**Thioredoxin domain-containing protein 17 (I79_013736), Cricetulus griseus [G3HSA7]**

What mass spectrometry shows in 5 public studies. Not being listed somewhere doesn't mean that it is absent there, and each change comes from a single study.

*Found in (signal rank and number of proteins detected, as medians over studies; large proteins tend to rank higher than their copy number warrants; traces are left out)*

- V79 cells | #930 of 2200 (1 study)
- CHO-K1 cells | #1200 of 3700 (4 studies, 500 to 2200)
- CHO-K1GS cells | #3100 of 4700 (1 study)